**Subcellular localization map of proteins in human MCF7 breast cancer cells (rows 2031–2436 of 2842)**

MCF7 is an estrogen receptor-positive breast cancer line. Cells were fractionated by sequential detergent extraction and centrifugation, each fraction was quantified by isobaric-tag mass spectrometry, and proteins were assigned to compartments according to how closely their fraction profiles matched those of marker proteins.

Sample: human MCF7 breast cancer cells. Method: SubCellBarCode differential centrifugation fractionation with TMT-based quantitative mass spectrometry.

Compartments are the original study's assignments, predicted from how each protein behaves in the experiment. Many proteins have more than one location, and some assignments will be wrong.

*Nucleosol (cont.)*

| Symbol | Protein | Note |
| --- | --- | --- |
| KLF16 | Krueppel-like factor 16 |  |
| KLF3 | Krueppel-like factor 3 |  |
| KLF5 | Krueppel-like factor 5 |  |
| KMT2D | Histone-lysine N-methyltransferase 2D |  |
| LARP7 | La-related protein 7 |  |
| LDB1 | LIM domain-binding protein 1 |  |
| LENG1 | Leukocyte receptor cluster member 1 |  |
| LEO1 | RNA polymerase-associated protein LEO1 |  |
| LGMN | Legumain | annotated in UniProt as lysosome |
| LIG1 | DNA ligase 1 |  |
| LIMCH1 | LIM and calponin homology domains-containing protein 1 | annotated in UniProt as cytoplasm and cytoskeleton |
| LIN37 | Protein lin-37 homolog |  |
| LIN52 | Protein lin-52 homolog |  |
| LIN54 | Protein lin-54 homolog |  |
| LIN9 | Protein lin-9 homolog |  |
| LRPAP1 | Alpha-2-macroglobulin receptor-associated protein | annotated in UniProt as rough endoplasmic reticulum lumen and endoplasmic reticulum |
| LRRC41 | Leucine-rich repeat-containing protein 41 |  |
| LRRC42 | Leucine-rich repeat-containing protein 42 |  |
| LRWD1 | Leucine-rich repeat and WD repeat-containing protein 1 |  |
| LSM5 | U6 snRNA-associated Sm-like protein LSm5 |  |
| LUC7L | Putative RNA-binding protein Luc7-like 1 |  |
| LUC7L3 | Luc7-like protein 3 |  |
| LUZP1 | Leucine zipper protein 1 |  |
| MAML1 | Mastermind-like protein 1 |  |
| MAMLD1 | Mastermind-like domain-containing protein 1 |  |
| MANF | Mesencephalic astrocyte-derived neurotrophic factor | annotated in UniProt as secreted and endoplasmic reticulum |
| MASTL | Serine/threonine-protein kinase greatwall |  |
| MAX | Protein max |  |
| MBD3 | Methyl-CpG-binding domain protein 3 |  |
| MBIP | MAP3K12-binding inhibitory protein 1 |  |
| MBNL1 | Muscleblind-like protein 1 |  |
| MCM2 | DNA replication licensing factor MCM2 |  |
| MCM3 | DNA replication licensing factor MCM3 |  |
| MCM4 | DNA replication licensing factor MCM4 |  |
| MCM5 | DNA replication licensing factor MCM5 |  |
| MCM6 | DNA replication licensing factor MCM6 |  |
| MCM7 | DNA replication licensing factor MCM7 |  |
| MCM9 | DNA helicase MCM9 |  |
| MCMBP | Mini-chromosome maintenance complex-binding protein |  |
| MED15 | Mediator of RNA polymerase II transcription subunit 15 |  |
| MEIS1 | Homeobox protein Meis1 |  |
| MEPCE | 7SK snRNA methylphosphate capping enzyme |  |
| METTL1 | tRNA (guanine-N(7)-)-methyltransferase |  |
| MIER1 | Mesoderm induction early response protein 1 |  |
| MIER3 | Mesoderm induction early response protein 3 |  |
| MLF2 | Myeloid leukemia factor 2 |  |
| MLH3 | DNA mismatch repair protein Mlh3 |  |
| MLLT1 | Protein ENL |  |
| MLLT3 | Protein AF-9 |  |
| MMS22L | Protein MMS22-like |  |
| MNAT1 | CDK-activating kinase assembly factor MAT1 |  |
| MND1 | Meiotic nuclear division protein 1 homolog |  |
| MNT | Max-binding protein MNT |  |
| MORC2 | ATPase MORC2 |  |
| MORC3 | MORC family CW-type zinc finger protein 3 |  |
| MORC4 | MORC family CW-type zinc finger protein 4 |  |
| MORF4L1 | Mortality factor 4-like protein 1 |  |
| MPG | DNA-3-methyladenine glycosylase |  |
| MRFAP1 | MORF4 family-associated protein 1 |  |
| MSH2 | DNA mismatch repair protein Msh2 |  |
| MSH3 | DNA mismatch repair protein Msh3 |  |
| MSH6 | DNA mismatch repair protein Msh6 |  |
| MT-CO3 | Cytochrome c oxidase subunit 3 | annotated in UniProt as mitochondrion |
| MYBL1 | Myb-related protein A |  |
| MYBL2 | Myb-related protein B |  |
| MYSM1 | Deubiquitinase MYSM1 |  |
| NAB1 | NGFI-A-binding protein 1 |  |
| NABP2 | SOSS complex subunit B1 |  |
| NAGA | Alpha-N-acetylgalactosaminidase | annotated in UniProt as lysosome |
| NASP | Nuclear autoantigenic sperm protein |  |
| NBN | Nibrin |  |
| NCAPD3 | Condensin-2 complex subunit D3 |  |
| NCAPH2 | Condensin-2 complex subunit H2 |  |
| NCOA2 | Nuclear receptor coactivator 2 |  |
| NCOA3 | Nuclear receptor coactivator 3 |  |
| NCOA6 | Nuclear receptor coactivator 6 |  |
| NCOR2 | Nuclear receptor corepressor 2 |  |
| NELFA | Negative elongation factor A |  |
| NELFB | Negative elongation factor B |  |
| NELFCD | Negative elongation factor C/D |  |
| NELFE | Negative elongation factor E |  |
| NENF | Neudesin | annotated in UniProt as secreted and extracellular space |
| NFYA | Nuclear transcription factor Y subunit alpha |  |
| NFYB | Nuclear transcription factor Y subunit beta |  |
| NFYC | Nuclear transcription factor Y subunit gamma |  |
| NONO | Non-POU domain-containing octamer-binding protein |  |
| NOVA1 | RNA-binding protein Nova-1 |  |
| NPC2 | NPC intracellular cholesterol transporter 2 | annotated in UniProt as secreted and endoplasmic reticulum |
| NPLOC4 | Nuclear protein localization protein 4 homolog |  |
| NR1H2 | Oxysterols receptor LXR-beta |  |
| NRF1 | Nuclear respiratory factor 1 |  |
| NSL1 | Kinetochore-associated protein NSL1 homolog |  |
| NSMCE2 | E3 SUMO-protein ligase NSE2 |  |
| NSRP1 | Nuclear speckle splicing regulatory protein 1 |  |
| NUDT21 | Cleavage and polyadenylation specificity factor subunit 5 |  |
| NUFIP2 | FMR1-interacting protein NUFIP2 |  |
| OGFOD1 | Prolyl 3-hydroxylase OGFOD1 |  |
| ORC2 | Origin recognition complex subunit 2 |  |
| ORC3 | Origin recognition complex subunit 3 |  |
| ORC4 | Origin recognition complex subunit 4 |  |
| ORC5 | Origin recognition complex subunit 5 |  |
| OTUD5 | OTU domain-containing protein 5 |  |
| P4HB | Protein disulfide-isomerase | annotated in UniProt as endoplasmic reticulum and melanosome |
| PABPN1 | Polyadenylate-binding protein 2 |  |
| PAF1 | RNA polymerase II-associated factor 1 homolog |  |
| PAPOLG | Poly(A) polymerase gamma |  |
| PARP1 | Poly [ADP-ribose] polymerase 1 |  |
| PBX1 | Pre-B-cell leukemia transcription factor 1 |  |
| PBX2 | Pre-B-cell leukemia transcription factor 2 |  |
| PBX3 | Pre-B-cell leukemia transcription factor 3 |  |
| PCF11 | Pre-mRNA cleavage complex 2 protein Pcf11 |  |
| PCGF5 | Polycomb group RING finger protein 5 |  |
| PCNP | PEST proteolytic signal-containing nuclear protein |  |
| PDIA3 | Protein disulfide-isomerase A3 | annotated in UniProt as endoplasmic reticulum and melanosome |
| PDIA4 | Protein disulfide-isomerase A4 | annotated in UniProt as endoplasmic reticulum and melanosome |
| PDS5A | Sister chromatid cohesion protein PDS5 homolog A |  |
| PEAK1 | Inactive tyrosine-protein kinase PEAK1 | annotated in UniProt as cytoplasm and cytoskeleton |
| PER1 | Period circadian protein homolog 1 |  |
| PFKFB3 | 6-phosphofructo-2-kinase/fructose-2,6-bisphosphatase 3 |  |
| PHAX | Phosphorylated adapter RNA export protein |  |
| PHF21A | PHD finger protein 21A |  |
| PHF5A | PHD finger-like domain-containing protein 5A |  |
| PIAS4 | E3 SUMO-protein ligase PIAS4 |  |
| PKNOX1 | Homeobox protein PKNOX1 |  |
| PLA2G15 | Lysosomal phospholipase A and acyltransferase | annotated in UniProt as lysosome and secreted |
| PML | Protein PML |  |
| PNKP | Bifunctional polynucleotide phosphatase/kinase |  |
| POLB | DNA polymerase beta |  |
| POLD1 | DNA polymerase delta catalytic subunit |  |
| POLD2 | DNA polymerase delta subunit 2 |  |
| POLD3 | DNA polymerase delta subunit 3 |  |
| POLE2 | DNA polymerase epsilon subunit 2 |  |
| POLR3G | DNA-directed RNA polymerase III subunit RPC7 |  |
| POU2F1 | POU domain, class 2, transcription factor 1 |  |
| PPIG | Peptidyl-prolyl cis-trans isomerase G |  |
| PPM1G | Protein phosphatase 1G | annotated in UniProt as cytoplasm and membrane |
| PPP1R10 | Serine/threonine-protein phosphatase 1 regulatory subunit 10 |  |
| PPP1R18 | Phostensin | annotated in UniProt as cytoplasm and cytoskeleton |
| PPP1R8 | Nuclear inhibitor of protein phosphatase 1 |  |
| PPP4R2 | Serine/threonine-protein phosphatase 4 regulatory subunit 2 |  |
| PPRC1 | Peroxisome proliferator-activated receptor gamma coactivator-related protein 1 |  |
| PPT1 | Palmitoyl-protein thioesterase 1 | annotated in UniProt as lysosome and secreted |
| PPWD1 | Peptidylprolyl isomerase domain and WD repeat-containing protein 1 |  |
| PQBP1 | Polyglutamine-binding protein 1 |  |
| PRC1 | Protein regulator of cytokinesis 1 |  |
| PRCC | Proline-rich protein PRCC |  |
| PRIM2 | DNA primase large subunit |  |
| PRKCSH | Glucosidase 2 subunit beta | annotated in UniProt as endoplasmic reticulum |
| PRMT6 | Protein arginine N-methyltransferase 6 |  |
| PRPF38B | Pre-mRNA-splicing factor 38B |  |
| PRPF39 | Pre-mRNA-processing factor 39 |  |
| PRPF40A | Pre-mRNA-processing factor 40 homolog A |  |
| PRR14L | Protein PRR14L |  |
| PRRC2B | Protein PRRC2B |  |
| PSMC3IP | Homologous-pairing protein 2 homolog |  |
| PSME3 | Proteasome activator complex subunit 3 |  |
| PSPC1 | Paraspeckle component 1 |  |
| PTRH1 | Peptidyl-tRNA hydrolase |  |
| PUF60 | Poly(U)-binding-splicing factor PUF60 |  |
| PUS1 | Pseudouridylate synthase 1 homolog |  |
| PUS10 | tRNA pseudouridine synthase Pus10 |  |
| PUS3 | tRNA pseudouridine(38/39) synthase |  |
| PUS7 | Pseudouridylate synthase 7 homolog |  |
| PUS7L | Pseudouridylate synthase PUS7L |  |
| PYGO2 | Pygopus homolog 2 |  |
| QKI | KH domain-containing RNA-binding protein QKI |  |
| QSER1 | Glutamine and serine-rich protein 1 |  |
| RAD1 | Cell cycle checkpoint protein RAD1 |  |
| RAD18 | E3 ubiquitin-protein ligase RAD18 |  |
| RAD50 | DNA repair protein RAD50 |  |
| RAD51AP1 | RAD51-associated protein 1 |  |
| RAD51D | DNA repair protein RAD51 homolog 4 |  |
| RAD54L | DNA repair and recombination protein RAD54-like |  |
| RAD54L2 | Helicase ARIP4 |  |
| RAD9A | Cell cycle checkpoint control protein RAD9A |  |
| RANBP3 | Ran-binding protein 3 |  |
| RARA | Retinoic acid receptor alpha |  |
| RB1 | Retinoblastoma-associated protein |  |
| RBAK | RB-associated KRAB zinc finger protein |  |
| RBBP4 | Histone-binding protein RBBP4 |  |
| RBBP5 | Retinoblastoma-binding protein 5 |  |
| RBBP6 | E3 ubiquitin-protein ligase RBBP6 |  |
| RBBP7 | Histone-binding protein RBBP7 |  |
| RBBP8 | DNA endonuclease RBBP8 |  |
| RBL1 | Retinoblastoma-like protein 1 |  |
| RBL2 | Retinoblastoma-like protein 2 |  |
| RBM25 | RNA-binding protein 25 |  |
| RBM26 | RNA-binding protein 26 |  |
| RBM27 | RNA-binding protein 27 |  |
| RBM33 | RNA-binding protein 33 |  |
| RBPJ | Recombining binding protein suppressor of hairless |  |
| RCN1 | Reticulocalbin-1 | annotated in UniProt as endoplasmic reticulum |
| RCOR1 | REST corepressor 1 |  |
| RCOR2 | REST corepressor 2 |  |
| RCOR3 | REST corepressor 3 |  |
| RECQL | ATP-dependent DNA helicase Q1 |  |
| RFX1 | MHC class II regulatory factor RFX1 |  |
| RFX3 | Transcription factor RFX3 |  |
| RFX7 | DNA-binding protein RFX7 |  |
| RNASET2 | Ribonuclease T2 | annotated in UniProt as secreted and lysosome |
| RNF113A | E3 ubiquitin-protein ligase RNF113A |  |
| RNF216 | E3 ubiquitin-protein ligase RNF216 | annotated in UniProt as cytoplasm and cytoplasmic vesicle |
| RNF220 | E3 ubiquitin-protein ligase RNF220 |  |
| RNGTT | mRNA-capping enzyme |  |
| RNMT | mRNA cap guanine-N(7) methyltransferase |  |
| RP9 | Retinitis pigmentosa 9 protein |  |
| RPA1 | Replication protein A 70 kDa DNA-binding subunit |  |
| RPA2 | Replication protein A 32 kDa subunit |  |
| RPAIN | RPA-interacting protein |  |
| RPP21 | Ribonuclease P protein subunit p21 |  |
| RPRD2 | Regulation of nuclear pre-mRNA domain-containing protein 2 |  |
| RPS6KA5 | Ribosomal protein S6 kinase alpha-5 |  |
| RPSA | Small ribosomal subunit protein uS2 |  |
| RPUSD2 | Pseudouridylate synthase RPUSD2 |  |
| RSRC1 | Serine/Arginine-related protein 53 |  |
| RSRC2 | Arginine/serine-rich coiled-coil protein 2 |  |
| RTCB | RNA-splicing ligase RtcB homolog |  |
| RTF1 | RNA polymerase-associated protein RTF1 homolog |  |
| RXRA | Retinoic acid receptor RXR-alpha |  |
| RXRB | Retinoic acid receptor RXR-beta |  |
| RYBP | RING1 and YY1-binding protein |  |
| S100PBP | S100P-binding protein |  |
| SAAL1 | Protein SAAL1 |  |
| SAE1 | SUMO-activating enzyme subunit 1 |  |
| SAP30 | Histone deacetylase complex subunit SAP30 |  |
| SATB2 | DNA-binding protein SATB2 |  |
| SCAF4 | SR-related and CTD-associated factor 4 |  |
| SCAF8 | SR-related and CTD-associated factor 8 |  |
| SCAND1 | SCAN domain-containing protein 1 |  |
| SCLY | Selenocysteine lyase | annotated in UniProt as cytoplasm and cytosol |
| SCML2 | Sex comb on midleg-like protein 2 |  |
| SENP6 | Sentrin-specific protease 6 |  |
| SEPHS1 | Selenide, water dikinase 1 |  |
| SERBP1 | SERPINE1 mRNA-binding protein 1 |  |
| SERPINH1 | Serpin H1 | annotated in UniProt as endoplasmic reticulum |
| SET | Protein SET |  |
| SETD1A | Histone-lysine N-methyltransferase SETD1A |  |
| SF1 | Splicing factor 1 |  |
| SF3B2 | Splicing factor 3B subunit 2 |  |
| SF3B4 | Splicing factor 3B subunit 4 |  |
| SFMBT1 | Scm-like with four MBT domains protein 1 |  |
| SFPQ | Splicing factor, proline- and glutamine-rich |  |
| SFSWAP | Splicing factor, suppressor of white-apricot homolog |  |
| SIRT1 | NAD-dependent protein deacetylase sirtuin-1 |  |
| SIRT6 | NAD-dependent protein deacylase sirtuin-6 |  |
| SIVA1 | Apoptosis regulatory protein Siva |  |
| SIX4 | Homeobox protein SIX4 |  |
| SIX5 | Homeobox protein SIX5 |  |
| SKI | Ski oncogene |  |
| SKIL | Ski-like protein |  |
| SKP2 | S-phase kinase-associated protein 2 |  |
| SLBP | Histone RNA hairpin-binding protein |  |
| SLC4A1AP | Kanadaptin |  |
| SMARCAD1 | SWI/SNF-related matrix-associated actin-dependent regulator of chromatin subfamily A containing DEAD/H box 1 |  |
| SMARCAL1 | SWI/SNF-related matrix-associated actin-dependent regulator of chromatin subfamily A-like protein 1 |  |
| SMCHD1 | Structural maintenance of chromosomes flexible hinge domain-containing protein 1 |  |
| SMNDC1 | Survival of motor neuron-related-splicing factor 30 |  |
| SNAP25 | Synaptosomal-associated protein 25 | annotated in UniProt as cytoplasm and perinuclear region |
| SNAPC1 | snRNA-activating protein complex subunit 1 |  |
| SNAPC4 | snRNA-activating protein complex subunit 4 |  |
| SNRNP70 | U1 small nuclear ribonucleoprotein 70 kDa |  |
| SNRPA | U1 small nuclear ribonucleoprotein A |  |
| SNRPA1 | U2 small nuclear ribonucleoprotein A' |  |
| SNRPC | U1 small nuclear ribonucleoprotein C |  |
| SNRPD2 | Small nuclear ribonucleoprotein Sm D2 |  |
| SOX12 | Transcription factor SOX-12 |  |
| SP1 | Transcription factor Sp1 |  |
| SP3 | Transcription factor Sp3 |  |
| SP4 | Transcription factor Sp4 |  |
| SPAG7 | Sperm-associated antigen 7 |  |
| SPIN1 | Spindlin-1 |  |
| SPTAN1 | Spectrin alpha chain, non-erythrocytic 1 | annotated in UniProt as cytoplasm and cytoskeleton |
| SPTBN1 | Spectrin beta chain, non-erythrocytic 1 | annotated in UniProt as cytoplasm and cytoskeleton |
| SPTBN2 | Spectrin beta chain, non-erythrocytic 2 | annotated in UniProt as cytoplasm and cytoskeleton |
| SREK1 | Splicing regulatory glutamine/lysine-rich protein 1 |  |
| SREK1IP1 | Protein SREK1IP1 |  |
| SRRM1 | Serine/arginine repetitive matrix protein 1 |  |
| SRRM2 | Serine/arginine repetitive matrix protein 2 |  |
| SRRT | Serrate RNA effector molecule homolog |  |
| SRSF11 | Serine/arginine-rich splicing factor 11 |  |
| SRSF2 | Serine/arginine-rich splicing factor 2 |  |
| SS18L1 | Calcium-responsive transactivator |  |
| SSBP4 | Single-stranded DNA-binding protein 4 |  |
| SUGP1 | SURP and G-patch domain-containing protein 1 |  |
| SUMF1 | Formylglycine-generating enzyme | annotated in UniProt as endoplasmic reticulum |
| SUMF2 | Inactive C-alpha-formylglycine-generating enzyme 2 | annotated in UniProt as endoplasmic reticulum |
| SUMO1 | Small ubiquitin-related modifier 1 |  |
| SUMO3 | Small ubiquitin-related modifier 3 |  |
| SUOX | Sulfite oxidase, mitochondrial | annotated in UniProt as mitochondrion |
| SUPT5H | Transcription elongation factor SPT5 |  |
| SURF2 | Surfeit locus protein 2 |  |
| TADA3 | Transcriptional adapter 3 |  |
| TAF1 | Transcription initiation factor TFIID subunit 1 |  |
| TAF10 | Transcription initiation factor TFIID subunit 10 |  |
| TAF12 | Transcription initiation factor TFIID subunit 12 |  |
| TAF15 | TATA-binding protein-associated factor 2N |  |
| TAF3 | Transcription initiation factor TFIID subunit 3 |  |
| TAF4 | Transcription initiation factor TFIID subunit 4 |  |
| TAF5 | Transcription initiation factor TFIID subunit 5 |  |
| TAF6 | Transcription initiation factor TFIID subunit 6 |  |
| TAF8 | Transcription initiation factor TFIID subunit 8 |  |
| TCEA2 | Transcription elongation factor A protein 2 |  |
| TCERG1 | Transcription elongation regulator 1 |  |
| TCOF1 | Treacle protein |  |
| TDG | G/T mismatch-specific thymine DNA glycosylase |  |
| TDP2 | Tyrosyl-DNA phosphodiesterase 2 |  |
| TERF2IP | Telomeric repeat-binding factor 2-interacting protein 1 |  |
| TET2 | Methylcytosine dioxygenase TET2 |  |
| TFAP4 | Transcription factor AP-4 |  |
| TGIF2 | Homeobox protein TGIF2 |  |
| THRA | Thyroid hormone receptor alpha |  |
| THUMPD1 | THUMP domain-containing protein 1 |  |
| THUMPD2 | U6 snRNA (guanine-N(2))-methyltransferase THUMPD2 |  |
| THYN1 | Thymocyte nuclear protein 1 |  |
| TIAL1 | Nucleolysin TIAR |  |
| TIMELESS | Protein timeless homolog |  |
| TIMM8A | Mitochondrial import inner membrane translocase subunit Tim8 A | annotated in UniProt as mitochondrion |
| TIMM8B | Mitochondrial import inner membrane translocase subunit Tim8 B | annotated in UniProt as mitochondrion |
| TLE1 | Transducin-like enhancer protein 1 |  |
| TLE4 | Transducin-like enhancer protein 4 |  |
| TLK1 | Serine/threonine-protein kinase tousled-like 1 |  |
| TLK2 | Serine/threonine-protein kinase tousled-like 2 |  |
| TOPBP1 | DNA topoisomerase 2-binding protein 1 |  |
| TOX4 | TOX high mobility group box family member 4 |  |
| TP53 | Cellular tumor antigen p53 |  |
| TP53BP1 | TP53-binding protein 1 |  |
| TPR | Nucleoprotein TPR |  |
| TPX2 | Targeting protein for Xklp2 |  |
| TRERF1 | Transcriptional-regulating factor 1 |  |
| TRIAP1 | TP53-regulated inhibitor of apoptosis 1 | annotated in UniProt as mitochondrion |
| TRIB3 | Tribbles homolog 3 |  |
| TRIM24 | Transcription intermediary factor 1-alpha |  |
| TRMT1 | tRNA (guanine(26)-N(2))-dimethyltransferase |  |
| TRMT10A | tRNA methyltransferase 10 homolog A |  |
| TRMT5 | tRNA (guanine(37)-N(1))-methyltransferase |  |
| TRNAU1AP | tRNA selenocysteine 1-associated protein 1 |  |
| TRPS1 | Zinc finger transcription factor Trps1 |  |
| TSEN2 | tRNA-splicing endonuclease subunit Sen2 |  |
| TSEN34 | tRNA-splicing endonuclease subunit Sen34 |  |
| TSEN54 | tRNA-splicing endonuclease subunit Sen54 |  |
| TWSG1 | Twisted gastrulation protein homolog 1 | annotated in UniProt as secreted |
| TXNDC12 | Thioredoxin domain-containing protein 12 | annotated in UniProt as endoplasmic reticulum |
| TXNDC5 | Thioredoxin domain-containing protein 5 | annotated in UniProt as endoplasmic reticulum |
| U2AF1 | Splicing factor U2AF 35 kDa subunit |  |
| U2AF2 | Splicing factor U2AF 65 kDa subunit |  |
| UBA2 | SUMO-activating enzyme subunit 2 |  |
| UBR7 | Putative E3 ubiquitin-protein ligase UBR7 |  |
| UHRF2 | E3 ubiquitin-protein ligase UHRF2 |  |
| UNG | Uracil-DNA glycosylase |  |
| USP1 | Ubiquitin carboxyl-terminal hydrolase 1 |  |
| USP10 | Ubiquitin carboxyl-terminal hydrolase 10 |  |
| USP11 | Ubiquitin carboxyl-terminal hydrolase 11 |  |
| USP28 | Ubiquitin carboxyl-terminal hydrolase 28 |  |
| USP3 | Ubiquitin carboxyl-terminal hydrolase 3 |  |
| USP37 | Ubiquitin carboxyl-terminal hydrolase 37 |  |
| USP48 | Ubiquitin carboxyl-terminal hydrolase 48 |  |
| USP7 | Ubiquitin carboxyl-terminal hydrolase 7 |  |
| UTS2 | Urotensin-2 | annotated in UniProt as secreted |
| VGLL4 | Transcription cofactor vestigial-like protein 4 |  |
| VRK1 | Serine/threonine-protein kinase VRK1 |  |
| WAC | WW domain-containing adapter protein with coiled-coil |  |
| WBP11 | WW domain-binding protein 11 |  |
| WBP4 | WW domain-binding protein 4 |  |
| WDHD1 | WD repeat and HMG-box DNA-binding protein 1 |  |
| WDR4 | tRNA (guanine-N(7)-)-methyltransferase non-catalytic subunit WDR4 |  |
| WDR70 | WD repeat-containing protein 70 |  |
| WIZ | Protein Wiz |  |
| WRNIP1 | ATPase WRNIP1 |  |
| XPA | DNA repair protein complementing XP-A cells |  |
| XRCC1 | DNA repair protein XRCC1 |  |
| XRCC2 | DNA repair protein XRCC2 |  |
| XRCC4 | DNA repair protein XRCC4 |  |
| YAF2 | YY1-associated factor 2 |  |
| YEATS2 | YEATS domain-containing protein 2 |  |
| YY1 | Transcriptional repressor protein YY1 |  |
| YY2 | Transcription factor YY2 |  |
| ZBED1 | E3 SUMO-protein ligase ZBED1 |  |
| ZBTB1 | Zinc finger and BTB domain-containing protein 1 |  |
| ZBTB14 | Zinc finger and BTB domain-containing protein 14 |  |
| ZBTB3 | Zinc finger and BTB domain-containing protein 3 |  |
| ZBTB43 | Zinc finger and BTB domain-containing protein 43 |  |
| ZBTB8A | Zinc finger and BTB domain-containing protein 8A |  |
| ZC3H15 | Zinc finger CCCH domain-containing protein 15 |  |
| ZC3H7A | Zinc finger CCCH domain-containing protein 7A |  |
| ZC3HC1 | Zinc finger C3HC-type protein 1 |  |
| ZFP3 | Zinc finger protein 3 homolog |  |
| ZHX1 | Zinc fingers and homeoboxes protein 1 |  |
| ZHX2 | Zinc fingers and homeoboxes protein 2 |  |
| ZHX3 | Zinc fingers and homeoboxes protein 3 |  |
| ZKSCAN4 | Zinc finger protein with KRAB and SCAN domains 4 |  |
| ZMAT2 | Zinc finger matrin-type protein 2 |  |
| ZMIZ1 | Zinc finger MIZ domain-containing protein 1 |  |
| ZMIZ2 | Zinc finger MIZ domain-containing protein 2 |  |
| ZMYM2 | Zinc finger MYM-type protein 2 |  |
| ZMYM6 | Zinc finger MYM-type protein 6 |  |
| ZNF131 | Zinc finger protein 131 |  |
| ZNF143 | Zinc finger protein 143 |  |
| ZNF146 | Zinc finger protein OZF |  |
| ZNF185 | Zinc finger protein 185 | annotated in UniProt as cytoplasm and cytoskeleton |
| ZNF195 | Zinc finger protein 195 |  |
| ZNF207 | BUB3-interacting and GLEBS motif-containing protein ZNF207 |  |
| ZNF217 | Zinc finger protein 217 |  |
| ZNF239 | Zinc finger protein 239 |  |
| ZNF24 | Zinc finger protein 24 |  |
| ZNF3 | Zinc finger protein 3 |  |
| ZNF318 | Zinc finger protein 318 |  |